# hemG Protoporphyrinogen IX dehydrogenase [quinone] in Escherichia coli

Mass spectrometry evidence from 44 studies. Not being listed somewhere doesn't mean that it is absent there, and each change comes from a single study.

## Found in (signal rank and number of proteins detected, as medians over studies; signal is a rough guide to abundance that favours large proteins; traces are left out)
* cultured cells (Escherichia coli with Escherichia virus T7) | rank 1000 of 2700 (1 study)
* biofilm | rank 1100 of 2100 (2 studies, 1000 to 1200)
* cultured cells | rank 1100 of 2000 (34 studies, middle half 950 to 1200)
* cultured cells (Escherichia coli with Escherichia phage hildybeyeler) | rank 1300 of 2400 (1 study)

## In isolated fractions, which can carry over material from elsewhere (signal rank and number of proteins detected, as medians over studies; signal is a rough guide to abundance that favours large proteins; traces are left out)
* cultured cells, membrane vesicles, gradient fraction 5 | rank 360 of 2000 (1 study)
* cultured cells, membrane vesicles, gradient fraction 4 | rank 380 of 2000 (1 study)
* cultured cells, membrane vesicles, gradient fraction 6 | rank 400 of 2000 (1 study)
* cultured cells, membrane vesicles, gradient fraction 3 | rank 400 of 1600 (1 study)
* cultured cells, membranes | rank 430 of 1600 (2 studies, 370 to 490)
* cultured cells, insoluble fraction | rank 540 of 2100 (1 study)
* cultured cells, membrane vesicles, gradient fraction 7 | rank 530 of 2000 (1 study)

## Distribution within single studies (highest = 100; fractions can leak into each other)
* fractions of cultured cells: membrane vesicles, gradient fraction 4 100, membrane vesicles, gradient fraction 5 98, membrane vesicles, gradient fraction 3 80, membrane vesicles, gradient fraction 6 80, down to membrane vesicles 33
* fractions of cultured cells: Tris/SDS-soluble fraction 100, Tris/Triton X-100-soluble fraction 40

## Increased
* pLHR vs empty vector pRK767, both treated at 400 MPa for 3 min — Escherichia coli MG1655 ibpA-yfp cells grown in LB broth — quantified only in LHR pressure (n=4)
* 90 min outgrowth vs stationary phase (0 min) — Escherichia coli K-12 cells growing in LB — 2.4-fold (n=2)
* 5x rnpA49 amplification vs rnpA49 parent, both at 30 C — Escherichia coli K-12 MG1655 cultures — 1.3-fold (n=2)
* K4M* strain vs K4e parental strain — engineered formatotrophic Escherichia coli K4 strains — 3.3-fold (n=3)
* evolved K4Me2 vs K4e parental strain — engineered formatotrophic Escherichia coli K4 strains — 3.1-fold (n=3)
* stationary phase (22 h) vs exponential phase (3 h) — Escherichia coli BLR(DE3) cells grown in Luria Bertani broth — 3.4-fold (n=5)

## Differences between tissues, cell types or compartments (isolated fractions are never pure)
* Tris/Triton X-100-soluble fraction vs Tris-soluble fraction — Escherichia coli K-12 MG1655 cells grown in LB to early stationary phase — quantified only in Triton-soluble (n=3)
* Tris/SDS-soluble fraction vs Tris-soluble fraction — Escherichia coli K-12 MG1655 cells grown in LB to early stationary phase — quantified only in SDS-soluble (n=3)